**Homo sapiens GRIA1 Glutamate receptor 1**

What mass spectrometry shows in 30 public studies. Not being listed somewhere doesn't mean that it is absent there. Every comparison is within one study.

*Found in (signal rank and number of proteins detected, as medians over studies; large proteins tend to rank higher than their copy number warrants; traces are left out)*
hippocampal graft (Homo sapiens with Mus musculus) [rank 760 of 7600 (1 study)]
CA1 region of hippocampus [rank 840 of 5300 (1 study)]
prefrontal cortex [rank 1200 of 8500 (1 study)]
dentate gyrus [rank 1100 of 4900 (1 study)]
iPSC-derived cortical neurons [rank 1200 of 4600 (1 study)]
iPSC-derived astrocytes (Homo sapiens with JC polyomavirus) [rank 1600 of 7600 (1 study)]
perirhinal cortex [rank 1500 of 4900 (1 study)]
temporal cortex [rank 1500 of 4800 (2 studies, 1200 to 1900)]
hippocampus [rank 1500 of 4200 (3 studies, 850 to 1900)]
entorhinal cortex [rank 1800 of 4800 (1 study)]
white matter [rank 2300 of 6900 (1 study)]
cerebral cortex [rank 2200 of 5600 (3 studies, 2000 to 2600)]
temporal lobe [rank 1900 of 3800 (1 study)]
occipital cortex [rank 1900 of 3800 (1 study)]
frontal cortex [rank 2100 of 3700 (1 study)]
parietal cortex [rank 2100 of 3700 (1 study)]
iPSC-derived astrocytes [rank 2800 of 6000 (2 studies, 2300 to 3300)]
cerebellum [rank 2500 of 3800 (2 studies, 2400 to 2600)]
brain [rank 2700 of 4500 (2 studies, 2000 to 3400)]
cortical organoids [rank 3000 of 5500 (2 studies)]
differentiated neural progenitor cells [rank 3300 of 5900 (1 study)]
iPSC-derived cardiomyocytes [rank 3400 of 6000 (1 study)]
iPSC-derived neurons [rank 4300 of 7500 (2 studies, 2900 to 5800)]
iPSC-derived dopaminergic neurons [rank 5400 of 8800 (1 study)]

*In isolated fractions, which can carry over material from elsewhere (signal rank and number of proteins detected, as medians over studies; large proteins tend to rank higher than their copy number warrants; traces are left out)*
angular gyrus, sarkosyl-insoluble fraction [rank 950 of 7500 (1 study)]
cerebral cortex, synaptoneurosomes [rank 1400 of 5400 (1 study)]

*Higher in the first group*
cortical organoids (IDMA medium) vs undifferentiated iPSCs — 10-week cortical organoids differentiated from human induced pluripotent stem cells vs human induced pluripotent stem cells (UCLiOO017-A-1 line) — quantified only in IDMA organoid (n=3)
cortical organoids (BrainPhys medium) vs undifferentiated iPSCs — 10-week cortical organoids differentiated from human induced pluripotent stem cells vs human induced pluripotent stem cells (UCLiOO017-A-1 line) — quantified only in BrainPhys organoid (n=3)
30 days of differentiation vs undifferentiated stem cells — human neocortex-derived neuroepithelial stem cell cultures — 3.6× (n=3)
60 days of differentiation vs undifferentiated stem cells — human neocortex-derived neuroepithelial stem cell cultures — 7.6× (n=3)
90 days of differentiation vs undifferentiated stem cells — human neocortex-derived neuroepithelial stem cell cultures — 8.4× (n=3)
Ngn2-induced neurons (18 days) vs hiPSCs — human hiPSC-derived Ngn2-induced neurons vs human hiPSCs — 7.5× (n=2)
day 3 vs day 0 of neuronal induction, 2D culture — human ReNcell neural stem cells differentiated into neurons — 2.5× (n=2)
day 8 vs day 0 of neuronal induction, 2D culture — human ReNcell neural stem cells differentiated into neurons — 2.2× (n=2)
day 18 vs day 0 of neuronal induction, 2D culture — human ReNcell neural stem cells differentiated into neurons — 3.6× (n=2)
day 3 vs day 0 of neuronal induction, 3D culture — human ReNcell neural stem cells differentiated into neurons — 1.4× (n=2)
day 18 vs day 0 of neuronal induction, 3D culture — human ReNcell neural stem cells differentiated into neurons — 1.6× (n=2)
day 60 vs day 40 — intact dorsal forebrain-enriched telencephalic organoids grown from human H9 embryonic stem cells — 1.7× (n=3)

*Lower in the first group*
JC polyomavirus infection (day 28) vs mock infection — small extracellular vesicles from the supernatant of human iPSC-derived astrocytes — 2.4× (n=4)
TNFα and IL-1β stimulation (14 days) vs unstimulated — small extracellular vesicles from the supernatant of human iPSC-derived astrocytes — 5.7× (n=5)
H1N1 (MOI 5, 48 h) vs mock infection — human iPSC-derived (KOLF2.1J) neurons differentiated for 21 days — 1.5× (n=3)
HSV-1 (MOI 0.1, 5 days) vs mock infection — human iPSC-derived (KOLF2.1J) neurons differentiated for 21 days — 2.2× (n=3)
HSV-1 (MOI 1, 5 days) vs mock infection — human iPSC-derived (KOLF2.1J) neurons differentiated for 21 days — 2.2× (n=3)
doxycycline-induced expanded PABPN1 (Ala16) vs vehicle — cytosolic fraction of human MB135 myoblasts with inducible PABPN1 Ala16 — 2.1× (n=3)

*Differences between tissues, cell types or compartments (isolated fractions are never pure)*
isolated cerebral vessels vs bulk cortical tissue — cortical brain tissue of healthy adult humans — 2.2× lower (n=4)